# Proteome of wild-type mouse retina (1 to 454 of 7732)

Whole retinas from wild-type mice were lysed, digested with trypsin and analysed by label-free data-independent mass spectrometry. The retina contains photoreceptors, interneurons, ganglion cells and Müller glia, the radial glial cells that span its full thickness. These animals served as controls for mice carrying a knock-in mutation in Ddx41, an RNA helicase linked to inherited retinal dystrophy.

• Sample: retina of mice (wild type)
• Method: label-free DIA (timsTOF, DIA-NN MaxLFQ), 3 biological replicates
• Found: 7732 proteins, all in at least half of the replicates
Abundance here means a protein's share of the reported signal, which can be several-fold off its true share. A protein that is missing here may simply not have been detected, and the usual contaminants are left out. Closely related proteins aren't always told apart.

• Glul (Glutamine synthetase) — 0.79%
• H2bc14 (Histone H2B type 1-M) — 0.73%
• Gnb1 (Guanine nucleotide-binding protein G(I)/G(S)/G(T) subunit beta-1) — 0.69%
• Tubb6 (Tubulin beta-6 chain) — 0.65%
• Eno1 (Alpha-enolase) — 0.58%
• Rps27a (Ubiquitin-ribosomal protein eS31 fusion protein) — 0.56%
• H1-4 (Histone H1.4) — 0.55%
• Actb (Actin, cytoplasmic 1) — 0.47%
• Tubb3 (Tubulin beta-3 chain) — 0.46%
• Ldha (L-lactate dehydrogenase A chain) — 0.45%
• Gapdh (Glyceraldehyde-3-phosphate dehydrogenase) — 0.44%
• Atp5f1b (ATP synthase F(1) complex catalytic subunit beta, mitochondrial) — 0.42%
• Ppia (Peptidyl-prolyl cis-trans isomerase A) — 0.42%
• H1-3 (Histone H1.3) — 0.41%
• H4c1 (Histone H4) — 0.41%
• Mdh1 (Malate dehydrogenase, cytoplasmic) — 0.4%
• Atp1a3 (Sodium/potassium-transporting ATPase subunit alpha-3) — 0.4%
• Anp32a (Acidic leucine-rich nuclear phosphoprotein 32 family member A) — 0.4%
• Actbl2 (Beta-actin-like protein 2) — 0.39%
• Sag (S-arrestin) — 0.38%
• Pkm (Pyruvate kinase PKM) — 0.37%
• Hsp90aa1 (Heat shock protein HSP 90-alpha) — 0.37%
• Gnao1 (Guanine nucleotide-binding protein G(o) subunit alpha) — 0.37%
• Eef1a1 (Elongation factor 1-alpha 1) — 0.37%
• Pgk1 (Phosphoglycerate kinase 1) — 0.36%
• Ckb (Creatine kinase B-type) — 0.36%
• Pgam1 (Phosphoglycerate mutase 1) — 0.35%
• Tubb5 (Tubulin beta-5 chain) — 0.34%
• Hspa5 (Endoplasmic reticulum chaperone BiP) — 0.34%
• Ywhaz (14-3-3 protein zeta/delta) — 0.33%
• Tuba1a (Tubulin alpha-1A chain) — 0.32%
• Calb2 (Calretinin) — 0.31%
• Glo1 (Lactoylglutathione lyase) — 0.31%
• Rom1 (Rod outer segment membrane protein 1) — 0.3%
• Rcvrn (Recoverin) — 0.3%
• Prdx2 (Peroxiredoxin-2) — 0.29%
• Gnat1 (Guanine nucleotide-binding protein G(t) subunit alpha-1) — 0.29%
• Aldoa (Fructose-bisphosphate aldolase A) — 0.29%
• Hmgb1 (High mobility group protein B1) — 0.28%
• Syp (Synaptophysin) — 0.28%
• Mdh2 (Malate dehydrogenase, mitochondrial) — 0.28%
• Basp1 (Brain acid soluble protein 1) — 0.27%
• Rs1 (Retinoschisin) — 0.27%
• Tpi1 (Triosephosphate isomerase) — 0.26%
• Dpysl2 (Dihydropyrimidinase-related protein 2) — 0.26%
• Got1 (Aspartate aminotransferase, cytoplasmic) — 0.26%
• Rlbp1 (Retinaldehyde-binding protein 1) — 0.26%
• Slc25a4 (ADP/ATP translocase 1) — 0.25%
• Dpysl3 (Dihydropyrimidinase-related protein 3) — 0.25%
• Hspa8 (Heat shock cognate 71 kDa protein) — 0.25%
• Pebp1 (Phosphatidylethanolamine-binding protein 1) — 0.24%
• Vim (Vimentin) — 0.24%
• H1-5 (Histone H1.5) — 0.24%
• Ncam1 (Neural cell adhesion molecule 1) — 0.24%
• Slc25a5 (ADP/ATP translocase 2) — 0.23%
• Ca2 (Carbonic anhydrase 2) — 0.23%
• Nefm (Neurofilament medium polypeptide) — 0.23%
• Sod1 (Superoxide dismutase [Cu-Zn]) — 0.22%
• Vdac1 (Non-selective voltage-gated ion channel VDAC1) — 0.22%
• Mgarp (Protein MGARP) — 0.22%
• Atp5f1a (ATP synthase F(1) complex subunit alpha, mitochondrial) — 0.21%
• Got2 (Aspartate aminotransferase, mitochondrial) — 0.21%
• Tuba8 (Tubulin alpha-8 chain) — 0.21%
• Hnrnpd (Heterogeneous nuclear ribonucleoprotein D0) — 0.2%
• Hnrnpa2b1 (Heterogeneous nuclear ribonucleoproteins A2/B1) — 0.2%
• Trap1 (Heat shock protein 75 kDa, mitochondrial) — 0.2%
• Ywhae (14-3-3 protein epsilon) — 0.19%
• Tkt (Transketolase) — 0.19%
• Cfl1 (Cofilin-1) — 0.19%
• Atp1b1 (Sodium/potassium-transporting ATPase subunit beta-1) — 0.19%
• Gngt1 (Guanine nucleotide-binding protein G(T) subunit gamma-T1) — 0.19%
• Hnrnpk (Heterogeneous nuclear ribonucleoprotein K) — 0.18%
• Bsg (Basigin) — 0.18%
• H2ac4/H2ac6/H2ac7/… (Histone H2A type 1-B) — 0.18%
• Hnrnpu (Heterogeneous nuclear ribonucleoprotein U) — 0.18%
• Psip1 (PC4 and SFRS1-interacting protein) — 0.18%
• Arl3 (ADP-ribosylation factor-like protein 3) — 0.18%
• Slc25a3 (Solute carrier family 25 member 3) — 0.18%
• Ndufa4 (Cytochrome c oxidase subunit NDUFA4) — 0.18%
• Eno2 (Gamma-enolase) — 0.18%
• Lmnb1 (Lamin-B1) — 0.18%
• Prph2 (Peripherin-2) — 0.18%
• Cadm1 (Cell adhesion molecule 1) — 0.17%
• Tuba4a (Tubulin alpha-4A chain) — 0.17%
• Ywhag (14-3-3 protein gamma) — 0.17%
• Tubb2a (Tubulin beta-2A chain) — 0.17%
• Atp1b2 (Sodium/potassium-transporting ATPase subunit beta-2) — 0.17%
• Rho (Rhodopsin) — 0.17%
• H2az1/H2az2 (Histone H2A.Z) — 0.17%
• Hnrnpab (Heterogeneous nuclear ribonucleoprotein A/B) — 0.17%
• Tubb4a (Tubulin beta-4A chain) — 0.17%
• Gpi (Glucose-6-phosphate isomerase) — 0.16%
• Rab14 (Ras-related protein Rab-14) — 0.16%
• Sncb (Beta-synuclein) — 0.16%
• Rab3a (Ras-related protein Rab-3A) — 0.16%
• Syt1 (Synaptotagmin-1) — 0.16%
• Hmgb2 (High mobility group protein B2) — 0.16%
• Rtn3 (Reticulon-3) — 0.16%
• Pcp4 (Calmodulin regulator protein PCP4) — 0.16%
• Atp5mf (ATP synthase F(0) complex subunit f, mitochondrial) — 0.16%
• Cox4i1 (Cytochrome c oxidase subunit 4 isoform 1, mitochondrial) — 0.16%
• Dbi (Acyl-CoA-binding protein) — 0.15%
• Rplp2 (Large ribosomal subunit protein P2) — 0.15%
• Snap25 (Synaptosomal-associated protein 25) — 0.15%
• Atxn1 (Ataxin-1) — 0.15%
• Ckmt1 (Creatine kinase U-type, mitochondrial) — 0.15%
• Cycs (Cytochrome c, somatic) — 0.15%
• Hnrnpf (Heterogeneous nuclear ribonucleoprotein F) — 0.14%
• Vamp2 (Vesicle-associated membrane protein 2) — 0.14%
• Agpat3 (1-acyl-sn-glycerol-3-phosphate acyltransferase gamma) — 0.14%
• Rtn4 (Reticulon-4) — 0.14%
• Atp5po (ATP synthase peripheral stalk subunit OSCP, mitochondrial) — 0.14%
• Prdx6 (Peroxiredoxin-6) — 0.14%
• Epb41l2 (Band 4.1-like protein 2) — 0.14%
• Arf1 (ADP-ribosylation factor 1) — 0.14%
• Vcp (Transitional endoplasmic reticulum ATPase) — 0.14%
• Macroh2a1 (Core histone macro-H2A.1) — 0.14%
• Slc2a1 (Solute carrier family 2, facilitated glucose transporter member 1) — 0.13%
• Atp5me (ATP synthase F(0) complex subunit e, mitochondrial) — 0.13%
• Pura (Transcriptional activator protein Pur-alpha) — 0.13%
• Atp5f1d (ATP synthase F(1) complex subunit delta, mitochondrial) — 0.13%
• Tceal5 (Transcription elongation factor A protein-like 5) — 0.13%
• Vsnl1 (Visinin-like protein 1) — 0.13%
• Gpm6a (Neuronal membrane glycoprotein M6-a) — 0.13%
• Marcks (Myristoylated alanine-rich C-kinase substrate) — 0.13%
• Canx (Calnexin) — 0.13%
• Ewsr1 (RNA-binding protein EWS) — 0.13%
• Pdc (Phosducin) — 0.13%
• Ywhaq (14-3-3 protein theta) — 0.13%
• Atp5pd (ATP synthase peripheral stalk subunit d, mitochondrial) — 0.13%
• Prdx1 (Peroxiredoxin-1) — 0.13%
• Guk1 (Guanylate kinase) — 0.13%
• Idh3a (Isocitrate dehydrogenase [NAD] subunit alpha, mitochondrial) — 0.13%
• Ddt (D-dopachrome decarboxylase) — 0.13%
• Pafah1b2 (Platelet-activating factor acetylhydrolase IB subunit alpha2) — 0.13%
• Rbp3 (Retinol-binding protein 3) — 0.12%
• Ywhab (14-3-3 protein beta/alpha) — 0.12%
• Stx3 (Syntaxin-3) — 0.12%
• Anp32e (Acidic leucine-rich nuclear phosphoprotein 32 family member E) — 0.12%
• Nme1 (Nucleoside diphosphate kinase A) — 0.12%
• Atp6v1a (V-type proton ATPase catalytic subunit A) — 0.12%
• Ptma (Prothymosin alpha) — 0.12%
• Srsf4 (Serine/arginine-rich splicing factor 4) — 0.12%
• Ncl (Nucleolin) — 0.12%
• Park7 (Parkinson disease protein 7 homolog) — 0.12%
• Aldoc (Fructose-bisphosphate aldolase C) — 0.12%
• Hspd1 (60 kDa heat shock protein, mitochondrial) — 0.12%
• Calr (Calreticulin) — 0.12%
• Map1b (Microtubule-associated protein 1B) — 0.12%
• Dpysl4 (Dihydropyrimidinase-related protein 4) — 0.12%
• Stxbp1 (Syntaxin-binding protein 1) — 0.12%
• Pcbp3 (Poly(rC)-binding protein 3) — 0.12%
• Ddx39b (Spliceosome RNA helicase Ddx39b) — 0.11%
• Hmga1 (High mobility group protein HMG-I/HMG-Y) — 0.11%
• Atp6v1e1 (V-type proton ATPase subunit E 1) — 0.11%
• Stx1b (Syntaxin-1B) — 0.11%
• Impdh1 (Inosine-5'-monophosphate dehydrogenase 1) — 0.11%
• Cadm2 (Cell adhesion molecule 2) — 0.11%
• Srsf3 (Serine/arginine-rich splicing factor 3) — 0.11%
• Hsp90b1 (Endoplasmin) — 0.11%
• Hprt1 (Hypoxanthine-guanine phosphoribosyltransferase) — 0.11%
• Ak1 (Adenylate kinase isoenzyme 1) — 0.11%
• Crym (Ketimine reductase mu-crystallin) — 0.11%
• Nsf (Vesicle-fusing ATPase) — 0.11%
• Ldhb (L-lactate dehydrogenase B chain) — 0.11%
• Fam169a (Soluble lamin-associated protein of 75 kDa) — 0.11%
• Sptan1 (Spectrin alpha chain, non-erythrocytic 1) — 0.11%
• Sh3gl1 (Endophilin-A2) — 0.11%
• Snrpe (Small nuclear ribonucleoprotein E) — 0.11%
• Ahcy (Adenosylhomocysteinase) — 0.11%
• Cltc (Clathrin heavy chain 1) — 0.1%
• Hnrnpa3 (Heterogeneous nuclear ribonucleoprotein A3) — 0.1%
• Pdia3 (Protein disulfide-isomerase A3) — 0.1%
• Taldo1 (Transaldolase) — 0.1%
• Set (Protein SET) — 0.1%
• Prdx3 (Thioredoxin-dependent peroxide reductase, mitochondrial) — 0.1%
• Fus (RNA-binding protein FUS) — 0.1%
• Snap91 (Clathrin coat assembly protein AP180) — 0.1%
• Atp6v0a1 (V-type proton ATPase 116 kDa subunit a 1) — 0.1%
• Ctsd (Cathepsin D) — 0.1%
• Clta (Clathrin light chain A) — 0.099%
• Sumo2 (Small ubiquitin-related modifier 2) — 0.099%
• Rab1a (Ras-related protein Rab-1A) — 0.099%
• Scgn (Secretagogin) — 0.099%
• Calm1/Calm2/Calm3 (Calmodulin-1) — 0.097%
• Ran (GTP-binding nuclear protein Ran) — 0.097%
• Rbmx (RNA-binding motif protein, X chromosome) — 0.097%
• Hspe1 (10 kDa heat shock protein, mitochondrial) — 0.097%
• Npm1 (Nucleophosmin) — 0.096%
• Slmap (Sarcolemmal membrane-associated protein) — 0.096%
• Atp1a1 (Sodium/potassium-transporting ATPase subunit alpha-1) — 0.095%
• Map4 (Microtubule-associated protein 4) — 0.094%
• Khsrp (Far upstream element-binding protein 2) — 0.094%
• Slc12a5 (Solute carrier family 12 member 5) — 0.093%
• Msh6 (DNA mismatch repair protein Msh6) — 0.093%
• Rdh12 (Retinol dehydrogenase 12) — 0.093%
• Rps16 (Small ribosomal subunit protein uS9) — 0.093%
• Cisd1 (CDGSH iron-sulfur domain-containing protein 1) — 0.093%
• Cryaa (Alpha-crystallin A chain) — 0.093%
• Impa1 (Inositol monophosphatase 1) — 0.092%
• Aco2 (Aconitate hydratase, mitochondrial) — 0.091%
• Sh3gl2 (Endophilin-A1) — 0.091%
• Rps25 (Small ribosomal subunit protein eS25) — 0.09%
• Crmp1 (Dihydropyrimidinase-related protein 1) — 0.09%
• Pde6b (Rod cGMP-specific 3',5'-cyclic phosphodiesterase subunit beta) — 0.09%
• Uba1 (Ubiquitin-like modifier-activating enzyme 1) — 0.089%
• Ptms (Parathymosin) — 0.089%
• Ddah2 (Putative hydrolase DDAH2) — 0.089%
• Hmgb3 (High mobility group protein B3) — 0.089%
• Dnm1 (Dynamin-1) — 0.088%
• Ddx17 (Probable ATP-dependent RNA helicase DDX17) — 0.088%
• H1-0 (Histone H1.0) — 0.088%
• Slc16a1 (Monocarboxylate transporter 1) — 0.088%
• Srsf1 (Serine/arginine-rich splicing factor 1) — 0.088%
• Atp5mk (ATP synthase F(0) complex subunit k, mitochondrial) — 0.088%
• Rpsa (Small ribosomal subunit protein uS2) — 0.087%
• Dnajc5 (DnaJ homolog subfamily C member 5) — 0.087%
• Gdi1 (Rab GDP dissociation inhibitor alpha) — 0.087%
• Prdx5 (Peroxiredoxin-5, mitochondrial) — 0.087%
• St13 (Hsc70-interacting protein) — 0.086%
• Synpr (Synaptoporin) — 0.086%
• Dlst (Dihydrolipoyllysine-residue succinyltransferase component of 2-oxoglutarate dehydrogenase complex, mitochondrial) — 0.086%
• Sarnp (SAP domain-containing ribonucleoprotein) — 0.086%
• Tmpo (Lamina-associated polypeptide 2, isoforms alpha/zeta) — 0.086%
• Lin7a (Protein lin-7 homolog A) — 0.086%
• Snrpd3 (Small nuclear ribonucleoprotein Sm D3) — 0.085%
• Slc6a1 (Sodium- and chloride-dependent GABA transporter 1) — 0.085%
• Cplx2 (Complexin-2) — 0.084%
• Rps12 (Small ribosomal subunit protein eS12) — 0.084%
• Cox5a (Cytochrome c oxidase subunit 5A, mitochondrial) — 0.084%
• Hnrnph1 (Heterogeneous nuclear ribonucleoprotein H) — 0.083%
• Srsf7 (Serine/arginine-rich splicing factor 7) — 0.082%
• Myef2 (Myelin expression factor 2) — 0.082%
• Hint1 (Adenosine 5'-monophosphoramidase HINT1) — 0.082%
• Dek (Protein DEK) — 0.082%
• Hnrnpa1 (Heterogeneous nuclear ribonucleoprotein A1) — 0.082%
• Selenbp1 (Methanethiol oxidase) — 0.082%
• Hsp90ab1 (Heat shock protein HSP 90-beta) — 0.082%
• Stip1 (Stress-induced-phosphoprotein 1) — 0.081%
• Hspa1b (Heat shock 70 kDa protein 1B) — 0.081%
• Slc6a11 (Sodium- and chloride-dependent GABA transporter 3) — 0.081%
• Hnrnpc (Heterogeneous nuclear ribonucleoproteins C1/C2) — 0.081%
• Ddah1 (N(G),N(G)-dimethylarginine dimethylaminohydrolase 1) — 0.081%
• Amph (Amphiphysin) — 0.08%
• Sv2a (Synaptic vesicle glycoprotein 2A) — 0.08%
• Cs (Citrate synthase, mitochondrial) — 0.08%
• Syngr3 (Synaptogyrin-3) — 0.079%
• Hdgfl3 (Hepatoma-derived growth factor-related protein 3) — 0.079%
• Slc1a3 (Excitatory amino acid transporter 1) — 0.078%
• Pcbp2 (Poly(rC)-binding protein 2) — 0.078%
• Pcbp1 (Poly(rC)-binding protein 1) — 0.078%
• Mapt (Microtubule-associated protein tau) — 0.078%
• Opn1sw (Short-wave-sensitive opsin 1) — 0.077%
• Sar1a (Small COPII coat GTPase SAR1A) — 0.077%
• Rps18 (Small ribosomal subunit protein uS13) — 0.076%
• Lasp1 (LIM and SH3 domain protein 1) — 0.076%
• P4hb (Protein disulfide-isomerase) — 0.076%
• Pgrmc1 (Membrane-associated progesterone receptor component 1) — 0.076%
• Hmgn5 (High mobility group nucleosome-binding domain-containing protein 5) — 0.076%
• Ybx3 (Y-box-binding protein 3) — 0.075%
• Cplx3 (Complexin-3) — 0.075%
• Purb (Transcriptional regulator protein Pur-beta) — 0.075%
• Serbp1 (SERPINE1 mRNA-binding protein 1) — 0.075%
• Alyref (THO complex subunit 4) — 0.074%
• Pacsin1 (Protein kinase C and casein kinase substrate in neurons protein 1) — 0.074%
• Ndufs3 (NADH dehydrogenase [ubiquinone] iron-sulfur protein 3, mitochondrial) — 0.074%
• Cand1 (Cullin-associated NEDD8-dissociated protein 1) — 0.074%
• Cbx3 (Chromobox protein homolog 3) — 0.074%
• Atp1b3 (Sodium/potassium-transporting ATPase subunit beta-3) — 0.074%
• Map2 (Microtubule-associated protein 2) — 0.074%
• Uqcrc2 (Cytochrome b-c1 complex subunit 2, mitochondrial) — 0.073%
• Cend1 (Cell cycle exit and neuronal differentiation protein 1) — 0.073%
• Lsm4 (U6 snRNA-associated Sm-like protein LSm4) — 0.073%
• Sub1 (Activated RNA polymerase II transcriptional coactivator p15) — 0.073%
• Pfkp (ATP-dependent 6-phosphofructokinase, platelet type) — 0.073%
• Rab3c (Ras-related protein Rab-3C) — 0.073%
• Lsamp (Limbic system-associated membrane protein) — 0.073%
• Syngr1 (Synaptogyrin-1) — 0.072%
• Gstp1 (Glutathione S-transferase P 1) — 0.072%
• Arf5 (ADP-ribosylation factor 5) — 0.072%
• Psmb6 (Proteasome subunit beta type-6) — 0.072%
• Cirbp (Cold-inducible RNA-binding protein) — 0.072%
• Atp5pb (ATP synthase peripheral stalk subunit b, mitochondrial) — 0.072%
• Rps8 (Small ribosomal subunit protein eS8) — 0.071%
• Sptbn1 (Spectrin beta chain, non-erythrocytic 1) — 0.071%
• Sfpq (Splicing factor, proline- and glutamine-rich) — 0.071%
• Hp1bp3 (Heterochromatin protein 1-binding protein 3) — 0.071%
• Rps28 (Small ribosomal subunit protein eS28) — 0.071%
• Naca (Nascent polypeptide-associated complex subunit alpha, muscle-specific form) — 0.07%
• Capza2 (F-actin-capping protein subunit alpha-2) — 0.07%
• Atp5if1 (ATPase inhibitor, mitochondrial) — 0.07%
• Rps3 (Small ribosomal subunit protein uS3) — 0.069%
• Unc119 (Protein unc-119 homolog A) — 0.069%
• Dnpep (Aspartyl aminopeptidase) — 0.069%
• Tpm3 (Tropomyosin alpha-3 chain) — 0.069%
• Ube2n (Ubiquitin-conjugating enzyme E2 N) — 0.068%
• Hdgf (Hepatoma-derived growth factor) — 0.068%
• Eef1b (Elongation factor 1-beta) — 0.068%
• Tubb2b (Tubulin beta-2B chain) — 0.068%
• Vapa (Vesicle-associated membrane protein-associated protein A) — 0.068%
• Hnrnpl (Heterogeneous nuclear ribonucleoprotein L) — 0.068%
• Cplx4 (Complexin-4) — 0.068%
• Nono (Non-POU domain-containing octamer-binding protein) — 0.068%
• Gpm6b (Neuronal membrane glycoprotein M6-b) — 0.068%
• Phpt1 (14 kDa phosphohistidine phosphatase) — 0.067%
• Ndrg2 (Protein NDRG2) — 0.067%
• Rpl27a (Large ribosomal subunit protein uL15) — 0.067%
• Srsf2 (Serine/arginine-rich splicing factor 2) — 0.067%
• Ube2v2 (Ubiquitin-conjugating enzyme E2 variant 2) — 0.067%
• Phb1 (Prohibitin 1) — 0.066%
• Acat1 (Acetyl-CoA acetyltransferase, mitochondrial) — 0.066%
• Idh1 (Isocitrate dehydrogenase [NADP] cytoplasmic) — 0.066%
• Atp5f1c (ATP synthase F(1) complex subunit gamma, mitochondrial) — 0.066%
• H3-5/H3c1/H3c2/… (Histone H3.3C) — 0.066%
• H1-2 (Histone H1.2) — 0.066%
• Ppp2cb (Serine/threonine-protein phosphatase 2A catalytic subunit beta isoform) — 0.066%
• Uqcrfs1 (Cytochrome b-c1 complex subunit Rieske, mitochondrial) — 0.066%
• Atp6v1b2 (V-type proton ATPase subunit B, brain isoform) — 0.065%
• Smc3 (Structural maintenance of chromosomes protein 3) — 0.065%
• Rab11b (Ras-related protein Rab-11B) — 0.064%
• Atp2b2 (Plasma membrane calcium-transporting ATPase 2) — 0.064%
• Rps19 (Small ribosomal subunit protein eS19) — 0.064%
• Hk1 (Hexokinase-1) — 0.064%
• Rap1a (Ras-related protein Rap-1A) — 0.064%
• Ywhah (14-3-3 protein eta) — 0.064%
• Luc7l2 (Putative RNA-binding protein Luc7-like 2) — 0.064%
• Erh (Enhancer of rudimentary homolog) — 0.063%
• Hnrnpm (Heterogeneous nuclear ribonucleoprotein M) — 0.063%
• Uqcrb (Cytochrome b-c1 complex subunit 7) — 0.062%
• Elob (Elongin-B) — 0.062%
• Vdac3 (Non-selective voltage-gated ion channel VDAC3) — 0.062%
• Ndufb3 (NADH dehydrogenase [ubiquinone] 1 beta subcomplex subunit 3) — 0.062%
• Psma7 (Proteasome subunit alpha type-7) — 0.062%
• Clptm1 (Putative lipid scramblase CLPTM1) — 0.062%
• Arhgdia (Rho GDP-dissociation inhibitor 1) — 0.062%
• Crybb2 (Beta-crystallin B2) — 0.062%
• Immt (MICOS complex subunit Mic60) — 0.061%
• Txn (Thioredoxin) — 0.061%
• Snca (Alpha-synuclein) — 0.061%
• Psma1 (Proteasome subunit alpha type-1) — 0.061%
• Snrpd1 (Small nuclear ribonucleoprotein Sm D1) — 0.061%
• Cndp2 (Cytosolic non-specific dipeptidase) — 0.06%
• Vdac2 (Non-selective voltage-gated ion channel VDAC2) — 0.06%
• Trim28 (Transcription intermediary factor 1-beta) — 0.06%
• Calb1 (Calbindin) — 0.06%
• Pfn1 (Profilin-1) — 0.059%
• Cox5b (Cytochrome c oxidase subunit 5B, mitochondrial) — 0.059%
• Msn (Moesin) — 0.059%
• Dlat (Dihydrolipoyllysine-residue acetyltransferase component of pyruvate dehydrogenase complex, mitochondrial) — 0.059%
• Rplp0 (Large ribosomal subunit protein uL10) — 0.059%
• Kiaa0513 (Uncharacterized protein KIAA0513) — 0.058%
• Atp5mg (ATP synthase F(0) complex subunit g, mitochondrial) — 0.058%
• Api5 (Apoptosis inhibitor 5) — 0.058%
• Rps9 (Small ribosomal subunit protein uS4) — 0.058%
• Ppa1 (Inorganic pyrophosphatase) — 0.058%
• Rps21 (Small ribosomal subunit protein eS21) — 0.058%
• Rhoa (Transforming protein RhoA) — 0.058%
• Abat (4-aminobutyrate aminotransferase, mitochondrial) — 0.058%
• Hibadh (3-hydroxyisobutyrate dehydrogenase, mitochondrial) — 0.058%
• Nap1l1 (Nucleosome assembly protein 1-like 1) — 0.057%
• Rac1 (Ras-related C3 botulinum toxin substrate 1) — 0.057%
• Hnrnpdl (Heterogeneous nuclear ribonucleoprotein D-like) — 0.057%
• Eef2 (Elongation factor 2) — 0.056%
• Dstn (Destrin) — 0.056%
• Rab7a (Ras-related protein Rab-7a) — 0.056%
• Acyp1 (Acylphosphatase-1) — 0.056%
• Eif4h (Eukaryotic translation initiation factor 4H) — 0.056%
• Ppp2r1a (Serine/threonine-protein phosphatase 2A 65 kDa regulatory subunit A alpha isoform) — 0.056%
• Pde6a (Rod cGMP-specific 3',5'-cyclic phosphodiesterase subunit alpha) — 0.056%
• Thy1 (Thy-1 membrane glycoprotein) — 0.055%
• Anxa5 (Annexin A5) — 0.055%
• Tsn (Translin) — 0.055%
• Rps15 (Small ribosomal subunit protein uS19) — 0.054%
• Dynlrb1 (Dynein light chain roadblock-type 1) — 0.054%
• Hspa9 (Stress-70 protein, mitochondrial) — 0.054%
• Sod2 (Superoxide dismutase [Mn], mitochondrial) — 0.054%
• Wdr1 (WD repeat-containing protein 1) — 0.054%
• Scrn1 (Secernin-1) — 0.054%
• Ndufb10 (NADH dehydrogenase [ubiquinone] 1 beta subcomplex subunit 10) — 0.054%
• Rpl22 (Large ribosomal subunit protein eL22) — 0.054%
• Mecp2 (Methyl-CpG-binding protein 2) — 0.054%
• Atp2b1 (Plasma membrane calcium-transporting ATPase 1) — 0.054%
• Ndufa13 (NADH dehydrogenase [ubiquinone] 1 alpha subcomplex subunit 13) — 0.054%
• Atp6v1g1 (V-type proton ATPase subunit G 1) — 0.054%
• Ppp1r7 (Protein phosphatase 1 regulatory subunit 7) — 0.054%
• Napb (Beta-soluble NSF attachment protein) — 0.054%
• Myl6 (Myosin light polypeptide 6) — 0.053%
• Dctn2 (Dynactin subunit 2) — 0.053%
• Fth1 (Ferritin heavy chain) — 0.053%
• Dld (Dihydrolipoyl dehydrogenase, mitochondrial) — 0.053%
• Npepps (Puromycin-sensitive aminopeptidase) — 0.053%
• Iqsec1 (IQ motif and SEC7 domain-containing protein 1) — 0.053%
• Gdi2 (Rab GDP dissociation inhibitor beta) — 0.053%
• Rps14 (Small ribosomal subunit protein uS11) — 0.053%
• Ttr (Transthyretin) — 0.052%
• Ca14 (Carbonic anhydrase 14) — 0.052%
• Rbx1 (E3 ubiquitin-protein ligase RBX1) — 0.052%
• Ncald (Neurocalcin-delta) — 0.051%
• Sv2b (Synaptic vesicle glycoprotein 2B) — 0.051%
• Pabpc1 (Polyadenylate-binding protein 1) — 0.051%
• Rps2 (Small ribosomal subunit protein uS5) — 0.051%
• Pgm1 (Phosphoglucomutase-1) — 0.051%
• Snrpf (Small nuclear ribonucleoprotein F) — 0.051%
• Psmb5 (Proteasome subunit beta type-5) — 0.051%
• Cdc42 (Cell division control protein 42 homolog) — 0.051%
• Ctbp2 (C-terminal-binding protein 2) — 0.05%
• Ndrg3 (Protein NDRG3) — 0.05%
• Psmb2 (Proteasome subunit beta type-2) — 0.05%
• Ank2 (Ankyrin-2) — 0.05%
• Snrpd2 (Small nuclear ribonucleoprotein Sm D2) — 0.05%
• Hspa4l (Heat shock 70 kDa protein 4L) — 0.05%
• Pdxp (Chronophin) — 0.05%
• Ndufs7 (NADH dehydrogenase [ubiquinone] iron-sulfur protein 7, mitochondrial) — 0.05%
• Cd47 (Leukocyte surface antigen CD47) — 0.05%
• Ndrg1 (Protein NDRG1) — 0.049%
• Edc4 (Enhancer of mRNA-decapping protein 4) — 0.049%
• Tardbp (TAR DNA-binding protein 43) — 0.049%
• Rbp1 (Retinol-binding protein 1) — 0.049%
• Impg1 (Interphotoreceptor matrix proteoglycan 1) — 0.049%
• Psma6 (Proteasome subunit alpha type-6) — 0.049%
• Cct2 (T-complex protein 1 subunit beta) — 0.049%
• Eif4a3 (Eukaryotic initiation factor 4A-III) — 0.049%
• Septin7 (Septin-7) — 0.049%
• Sgta (Small glutamine-rich tetratricopeptide repeat-containing protein alpha) — 0.048%
• Crocc (Rootletin) — 0.048%
• Acot7 (Cytosolic acyl coenzyme A thioester hydrolase) — 0.048%
• Ckap4 (Cytoskeleton-associated protein 4) — 0.048%
• Cct8 (T-complex protein 1 subunit theta) — 0.048%
• Sdhb (Succinate dehydrogenase [ubiquinone] iron-sulfur subunit, mitochondrial) — 0.048%
• Tomm70 (Mitochondrial import receptor subunit TOM70) — 0.048%
• Psmb4 (Proteasome subunit beta type-4) — 0.048%
• Pfn2 (Profilin-2) — 0.048%
• Add1 (Alpha-adducin) — 0.048%
• Map6 (Microtubule-associated protein 6) — 0.048%
• Slc32a1 (Vesicular inhibitory amino acid transporter) — 0.047%
• Crygc (Gamma-crystallin C) — 0.047%
• Scamp5 (Secretory carrier-associated membrane protein 5) — 0.047%
• Bin1 (Myc box-dependent-interacting protein 1) — 0.047%
• Hspa4 (Heat shock 70 kDa protein 4) — 0.047%
• Hsd17b12 (Very-long-chain 3-oxoacyl-CoA reductase) — 0.047%
• Atp6v0c (V-type proton ATPase 16 kDa proteolipid subunit c) — 0.047%
• Ssb (Lupus La protein homolog) — 0.047%
• Cygb (Cytoglobin) — 0.047%
• Ndufa12 (NADH dehydrogenase [ubiquinone] 1 alpha subcomplex subunit 12) — 0.047%
• Rpl7 (Large ribosomal subunit protein uL30) — 0.047%
• Actn4 (Alpha-actinin-4) — 0.046%
• Crybb3 (Beta-crystallin B3) — 0.046%
• Oxct1 (Succinyl-CoA:3-ketoacid coenzyme A transferase 1, mitochondrial) — 0.046%
• Rbbp7 (Histone-binding protein RBBP7) — 0.046%
• Rplp1 (Large ribosomal subunit protein P1) — 0.046%
• Psma3 (Proteasome subunit alpha type-3) — 0.046%
• Epb41 (Protein 4.1) — 0.046%
• Gnb3 (Guanine nucleotide-binding protein G(I)/G(S)/G(T) subunit beta-3) — 0.046%
• Arl8a (ADP-ribosylation factor-like protein 8A) — 0.046%

Glutamine synthetase, a Müller glia enzyme, sits at the top, alongside photoreceptor proteins such as S-arrestin, transducin alpha, recoverin and Rom1, and the Müller and pigment-epithelium protein Rlbp1.